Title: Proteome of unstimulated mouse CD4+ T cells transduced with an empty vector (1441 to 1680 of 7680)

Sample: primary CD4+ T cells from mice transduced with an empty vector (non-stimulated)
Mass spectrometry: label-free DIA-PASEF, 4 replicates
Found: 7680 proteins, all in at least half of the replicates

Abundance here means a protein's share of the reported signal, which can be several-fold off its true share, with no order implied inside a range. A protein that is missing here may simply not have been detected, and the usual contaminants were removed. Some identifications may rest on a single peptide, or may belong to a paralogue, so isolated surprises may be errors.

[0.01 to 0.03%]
Abcb1b – ATP-dependent translocase ABCB1 [P06795]
Abi1 – Abl interactor 1 [Q8CBW3]
Acadm – Medium-chain specific acyl-CoA dehydrogenase, mitochondrial [P45952]
Acadvl – Very long-chain specific acyl-CoA dehydrogenase, mitochondrial [P50544]
Acot13 – Acyl-coenzyme A thioesterase 13 [Q9CQR4]
Acot9 – Acyl-coenzyme A thioesterase 9, mitochondrial [Q9R0X4]
Agfg1 – Arf-GAP domain and FG repeat-containing protein 1 [Q8K2K6]
Ankrd44 – Serine/threonine-protein phosphatase 6 regulatory ankyrin repeat subunit B [B2RXR6]
Apeh – Acylamino-acid-releasing enzyme [Q8R146]
Arhgef2 – Rho guanine nucleotide exchange factor 2 [Q60875]
Asf1a – Histone chaperone ASF1A [Q9CQE6]
Atad3a – ATPase family AAA domain-containing protein 3A [Q925I1]
Bag6 – Large proline-rich protein BAG6 [Q9Z1R2]
Banf1 – Barrier-to-autointegration factor [O54962]
Bdh1 – D-beta-hydroxybutyrate dehydrogenase, mitochondrial [Q80XN0]
Bop1 – Ribosome biogenesis protein BOP1 [P97452]
Brd4 – Bromodomain-containing protein 4 [Q9ESU6]
Bud31 – Protein BUD31 homolog [Q6PGH1]
Calu – Calumenin [O35887]
Camk2d – Calcium/calmodulin-dependent protein kinase type II subunit delta [Q6PHZ2]
Cbl – E3 ubiquitin-protein ligase CBL [P22682]
Ccdc124 – Coiled-coil domain-containing protein 124 [Q9D8X2]
Ccs – Copper chaperone for superoxide dismutase [Q9WU84]
Cd2bp2 – CD2 antigen cytoplasmic tail-binding protein 2 [Q9CWK3]
Cdk6 – Cyclin-dependent kinase 6 [Q64261]
Cdk9 – Cyclin-dependent kinase 9 [Q99J95]
Celf1 – CUGBP Elav-like family member 1 [P28659]
Cggbp1 – CGG triplet repeat-binding protein 1 [Q8BHG9]
Chaf1b – Chromatin assembly factor 1 subunit B [Q9D0N7]
Cisd1 – CDGSH iron-sulfur domain-containing protein 1 [Q91WS0]
Clec2d – C-type lectin domain family 2 member D [Q91V08]
Cmas – N-acylneuraminate cytidylyltransferase [A0A0R4J0B4]
Cnp – 2',3'-cyclic-nucleotide 3'-phosphodiesterase [P16330]
Cops3 – COP9 signalosome complex subunit 3 [O88543]
Cops5 – COP9 signalosome complex subunit 5 [O35864]
Cops8 – COP9 signalosome complex subunit 8 [Q8VBV7]
Coro2a – Coronin-2A [Q8C0P5]
Crlf3 – Cytokine receptor-like factor 3 [Q9Z2L7]
Cstb – Cystatin-B [Q62426]
Ctnnbl1 – Beta-catenin-like protein 1 [Q9CWL8]
Ctps2 – CTP synthase 2 [P70303]
Cul3 – Cullin-3 [Q9JLV5]
Dap – Death-associated protein 1 [Q91XC8]
Dck – Deoxycytidine kinase [P43346]
Dctn2 – Dynactin subunit 2 [Q99KJ8]
Ddx42 – ATP-dependent RNA helicase DDX42 [Q810A7]
Ddx56 – Probable ATP-dependent RNA helicase DDX56 [Q9D0R4]
Def6 – Differentially expressed in FDCP 6 [A0A0R4IZX1]
Denr – Density-regulated protein [Q9CQJ6]
Dhrs4 – Dehydrogenase/reductase SDR family member 4 [Q99LB2]
Diaph1 – Diaphanous related formin 1 [E9PV41]
Dnpep – Aspartyl aminopeptidase [Q9Z2W0]
Drap1 – Dr1-associated corepressor [Q9D6N5]
Dync1li1 – Cytoplasmic dynein 1 light intermediate chain 1 [Q8R1Q8]
Edc4 – Enhancer of mRNA-decapping protein 4 [G5E896]
Eif2b1 – Translation initiation factor eIF2B subunit alpha [Q99LC8]
Eif4g2 – Eukaryotic translation initiation factor 4, gamma 2 [G3XA17]
Eif5b – Eukaryotic translation initiation factor 5B [Q05D44]
Emc2 – ER membrane protein complex subunit 2 [Q9CRD2]
Emg1 – Ribosomal RNA small subunit methyltransferase NEP1 [O35130]
Eny2 – Transcription and mRNA export factor ENY2 [Q9JIX0]
Erg28 – Ergosterol biosynthetic protein 28 homolog [Q9ERY9]
Ets1 – Protein C-ets-1 [P27577]
Extl2 – Exostosin-like 2 [Q9ES89]
Faf2 – FAS-associated factor 2 [Q3TDN2]
Fam32a – Protein FAM32A [Q9CR80]
Far1 – Fatty acyl-CoA reductase 1 [Q922J9]
Fhl3 – Four and a half LIM domains protein 3 [Q9R059]
Flii – Protein flightless-1 homolog [Q9JJ28]
Ftl1 – Ferritin [Q9CPX4]
G3bp2 – Ras GTPase-activating protein-binding protein 2 [P97379]
Galm – Galactose mutarotase [Q8K157]
Gatad2b – Transcriptional repressor p66-beta [Q8VHR5]
Gatd3 – Glutamine amidotransferase-like class 1 domain-containing protein 3, mitochondrial [Q9D172]
Gcn1 – Stalled ribosome sensor GCN1 [E9PVA8]
Gimap3 – GTPase IMAP family member 3 [Q99MI6]
Glrx – Glutaredoxin-1 [Q9QUH0]
Gmfb – Glia maturation factor beta [Q9CQI3]
Gnl3 – Guanine nucleotide-binding protein-like 3 [Q8CI11]
Gorasp2 – Golgi reassembly-stacking protein 2 [Q99JX3]
Gps1 – G protein pathway suppressor 1 [G3UXW9]
Gsto1 – Glutathione S-transferase omega-1 [O09131]
Gstt2 – Glutathione S-transferase theta-2 [Q61133]
Gtf2f1 – General transcription factor IIF subunit 1 [Q3THK3]
Gtf2f2 – General transcription factor IIF subunit 2 [Q8R0A0]
Gtf2i – General transcription factor II I [Q3UHU8]
H2-Q6 – Class Ib MHC antigen Qa-2 [P79568]
Hdac2 – Histone deacetylase 2 [P70288]
Hdhd3 – Haloacid dehalogenase-like hydrolase domain-containing protein 3 [Q9CYW4]
Hmox2 – Heme oxygenase 2 [O70252]
Ide – Insulin degrading enzyme [Q8CGB9]
Ifi35 – Interferon-induced 35 kDa protein homolog [Q9D8C4]
Ik – Protein Red [Q9Z1M8]
Ikzf3 – Zinc finger protein Aiolos [O08900]
Ilk – Scaffold protein ILK [O55222]
Ints10 – Integrator complex subunit 10 [Q8K2A7]
Ipo13 – Importin-13 [Q8K0C1]
Isoc1 – Isochorismatase domain-containing protein 1 [Q91V64]
Isyna1 – Inositol-3-phosphate synthase 1 [Q9JHU9]
Itgb1 – Integrin beta-1 [P09055]
Ivd – Isovaleryl-CoA dehydrogenase, mitochondrial [Q9JHI5]
Jpt1 – Jupiter microtubule associated homolog 1 [P97825]
Kif2c – Kinesin-like protein KIF2C [Q922S8]
Klf13 – Krueppel-like factor 13 [Q9JJZ6]
Larp7 – La-related protein 7 [Q05CL8]
Lmnb2 – Lamin-B2 [P21619]
Lrrc47 – Leucine-rich repeat-containing protein 47 [Q505F5]
Lrrfip1 – Leucine-rich repeat flightless-interacting protein 1 [Q3UZ39]
Luc7l – Putative RNA-binding protein Luc7-like 1 [Q9CYI4]
Lzic – Protein LZIC [Q8K3C3]
Mapk14 – Mitogen-activated protein kinase 14 [P47811]
Mat2b – Methionine adenosyltransferase 2 subunit beta [Q99LB6]
Max – Protein max [P28574]
Memo1 – Protein MEMO1 [Q91VH6]
Mndal – Myeloid nuclear differentiation antigen like [A0A087WRA4]
Mob1b – MOB kinase activator 1B [Q8BPB0]
Mpdu1 – Mannose-P-dolichol utilization defect 1 protein [Q8R0J2]
Mre11 – Double-strand break repair protein MRE11 [Q61216]
Mrpl51 – Large ribosomal subunit protein mL51 [Q9CPY1]
Mrps34 – Small ribosomal subunit protein mS34 [Q9JIK9]
Mt2 – Metallothionein-2 [P02798]
Mtap – S-methyl-5'-thioadenosine phosphorylase [Q9CQ65]
Mydgf – Myeloid-derived growth factor [Q9CPT4]
Naa50 – N-alpha-acetyltransferase 50 [Q6PGB6]
Nae1 – NEDD8-activating enzyme E1 regulatory subunit [Q8VBW6]
Nat10 – RNA cytidine acetyltransferase [Q8K224]
Ncbp2 – Nuclear cap-binding protein subunit 2 [Q9CQ49]
Nckap1l – Nck-associated protein 1-like [Q8K1X4]
Ndufa10 – NADH dehydrogenase [ubiquinone] 1 alpha subcomplex subunit 10, mitochondrial [Q99LC3]
Ndufa9 – NADH dehydrogenase [ubiquinone] 1 alpha subcomplex subunit 9, mitochondrial [Q9DC69]
Ndufb10 – NADH dehydrogenase [ubiquinone] 1 beta subcomplex subunit 10 [Q9DCS9]
Ndufb3 – NADH dehydrogenase [ubiquinone] 1 beta subcomplex subunit 3 [Q9CQZ6]
Ndufs3 – NADH dehydrogenase [ubiquinone] iron-sulfur protein 3, mitochondrial [Q9DCT2]
Nip7 – 60S ribosome subunit biogenesis protein NIP7 homolog [Q9CXK8]
Nipsnap2 – Protein NipSnap homolog 2 [O55126]
Nmi – N-myc-interactor [O35309]
Nmral1 – NmrA-like family domain-containing protein 1 [Q8K2T1]
Nol11 – Nucleolar protein 11 [Q8BJW5]
Nol7 – U3 small nucleolar RNA-associated protein NOL7 [Q9D7Z3]
Nrm – Nurim [Q8VC65]
Nup153 – Nuclear pore complex protein Nup153 [E9Q3G8]
Nup155 – Nuclear pore complex protein Nup155 [Q99P88]
Nup54 – Nuclear pore complex protein Nup54 [Q8BTS4]
Nusap1 – Nucleolar and spindle-associated protein 1 [Q9ERH4]
Parvg – Gamma-parvin [Q9ERD8]
Pes1 – Pescadillo homolog [Q9EQ61]
Pfdn4 – Prefoldin subunit 4 [E9Q6U4]
Pgls – 6-phosphogluconolactonase [Q9CQ60]
Phf6 – PHD finger protein 6 [Q9D4J7]
Pitrm1 – Presequence protease, mitochondrial [Q8K411]
Plaa – Phospholipase A-2-activating protein [P27612]
Pld3 – 5'-3' exonuclease PLD3 [O35405]
Plekhf2 – Pleckstrin homology domain-containing family F member 2 [Q91WB4]
Pml – Protein PML [Q60953]
Pmpca – Mitochondrial-processing peptidase subunit alpha [Q9DC61]
Pnkp – Polynucleotide kinase 3'- phosphatase [G5E8N7]
Pola2 – DNA polymerase alpha subunit B [P33611]
Polr2e – DNA-directed RNA polymerases I, II, and III subunit RPABC1 [Q80UW8]
Polr2f – DNA-directed RNA polymerases I, II, and III subunit RPABC2 [P61219]
Ppa2 – Inorganic pyrophosphatase 2, mitochondrial [Q91VM9]
Ppif – Peptidyl-prolyl cis-trans isomerase F, mitochondrial [Q99KR7]
Ppp1r12a – Protein phosphatase 1 regulatory subunit 12A [Q9DBR7]
Ppp2r5d – Serine/threonine-protein phosphatase 2A 56 kDa regulatory subunit [Q7TNL5]
Ppp5c – Serine/threonine-protein phosphatase 5 [Q60676]
Prpf3 – U4/U6 small nuclear ribonucleoprotein Prp3 [Q922U1]
Prpsap1 – Phosphoribosyl pyrophosphate synthetase-associated protein 1 [B1AT82]
Prpsap2 – Phosphoribosyl pyrophosphate synthase-associated protein 2 [Q8R574]
Prrc2c – Protein PRRC2C [Q3TLH4]
Psmd9 – 26S proteasome non-ATPase regulatory subunit 9 [Q9CR00]
Psmf1 – Proteasome inhibitor PI31 subunit [Q8BHL8]
Psmg1 – Proteasome assembly chaperone 1 [Q9JK23]
Ptpn2 – Tyrosine-protein phosphatase non-receptor type 2 [Q06180]
Pwp1 – Periodic tryptophan protein 1 homolog [Q99LL5]
Pycr3 – Pyrroline-5-carboxylate reductase 3 [Q9DCC4]
Q8WUR0 – Protein C19orf12 homolog
Q9CRC3 – UPF0235 protein C15orf40 homolog
Q9D937 – Uncharacterized protein C11orf98 homolog
Qars – Glutaminyl-tRNA synthetase [A0A140LIZ4]
Rab18 – Ras-related protein Rab-18 [P35293]
Rap1gds1 – Rap1 GTPase-GDP dissociation stimulator 1 [E9Q912]
Rassf2 – Ras association domain-containing protein 2 [Q8BMS9]
Rbm10 – RNA-binding protein 10 [Q99KG3]
Rbm12 – RNA-binding protein 12 [Q8R4X3]
Rbm17 – Splicing factor 45 [Q8JZX4]
Rbpj – Recombining binding protein suppressor of hairless [P31266]
Rdh11 – Retinol dehydrogenase 11 [Q9QYF1]
Rfc1 – Replication factor C subunit 1 [A0A0N5E9G7]
Rfc5 – Replication factor C subunit 5 [Q9D0F6]
Riok3 – Serine/threonine-protein kinase RIO3 [Q9DBU3]
Rnaseh2b – Ribonuclease H2 subunit B [Q80ZV0]
Rnmt – mRNA cap guanine-N(7) methyltransferase [Q9D0L8]
Rps19bp1 – Active regulator of SIRT1 [Q8C6B9]
Rps6ka3 – Ribosomal protein S6 kinase alpha-3 [P18654]
Rras2 – Ras-related protein R-Ras2 [P62071]
Rrs1 – Ribosome biogenesis regulatory protein homolog [Q9CYH6]
Sar1b – Small COPII coat GTPase SAR1B [Q9CQC9]
Sart3 – Spliceosome associated factor 3, U4/U6 recycling protein [Q9JLI8]
Scaf11 – SR-related CTD-associated factor 11 [E9PZM7]
Sdf2l1 – Stromal cell-derived factor 2-like protein 1 [Q9ESP1]
Sec13 – Protein SEC13 homolog [Q9D1M0]
Sec31a – Protein transport protein Sec31A [Q3UPL0]
Sec62 – Translocation protein SEC62 [Q8BU14]
Selenbp1 – Methanethiol oxidase [P17563]
Sephs1 – Selenide, water dikinase 1 [Q8BH69]
Sepsecs – O-phosphoseryl-tRNA(Sec) selenium transferase [Q6P6M7]
Serf2 – Small EDRK-rich factor 2 [P84102]
Serpinc1 – Antithrombin-III [P32261]
Sf3b6 – Splicing factor 3B subunit 6 [P59708]
Slc25a1 – Tricarboxylate transport protein, mitochondrial [Q8JZU2]
Slfn1 – Schlafen family member 1 [Q9Z0I7]
Slirp – SRA stem-loop-interacting RNA-binding protein, mitochondrial [Q9D8T7]
Sltm – SAFB-like transcription modulator [Q8CH25]
Smndc1 – Survival of motor neuron-related-splicing factor 30 [Q8BGT7]
Snf8 – Vacuolar-sorting protein SNF8 [Q9CZ28]
Spag7 – Sperm-associated antigen 7 [Q7TNE3]
Ssbp1 – Single-stranded DNA-binding protein [Q8R2K3]
Ssu72 – RNA polymerase II subunit A C-terminal domain phosphatase SSU72 [Q9CY97]
Syngr2 – Synaptogyrin-2 [O55101]
Tamm41 – Phosphatidate cytidylyltransferase, mitochondrial [Q3TUH1]
Tiprl – TIP41-like protein [Q8BH58]
Tm9sf2 – Transmembrane 9 superfamily member 2 [P58021]
Tmsb4x – Thymosin beta-4 [P20065]
Tram1 – Translocating chain-associated membrane protein 1 [Q91V04]
Trnt1 – CCA tRNA nucleotidyltransferase 1, mitochondrial [Q8K1J6]
Ube2h – Ubiquitin-conjugating enzyme E2 H [P62257]
Ube3a – Ubiquitin-protein ligase E3A [O08759]
Ufc1 – Ubiquitin-fold modifier-conjugating enzyme 1 [Q9CR09]
Uso1 – General vesicular transport factor p115 [Q9Z1Z0]
Usp24 – Ubiquitin carboxyl-terminal hydrolase 24 [B1AY13]
Usp39 – Ubiquitin carboxyl-terminal hydrolase 39 [Q3TIX9]
Usp7 – Ubiquitin carboxyl-terminal hydrolase 7 [F8VPX1]
Vamp8 – Vesicle-associated membrane protein 8 [O70404]
Vwa5a – von Willebrand factor A domain-containing protein 5A [Q99KC8]
Wbp11 – WW domain-binding protein 11 [Q923D5]
Wdr18 – WD repeat-containing protein 18 [Q4VBE8]
Wdr77 – Methylosome protein WDR77 [Q99J09]
Xpnpep1 – X-prolyl aminopeptidase (aminopeptidase P) 1, soluble [Q3UE92]
Xrcc6 – X-ray repair complementing defective repair in Chinese hamster cells 6 [A0A0R4J187]
Ykt6 – Synaptobrevin homolog YKT6 [Q9CQW1]
Zyx – Zyxin [Q62523]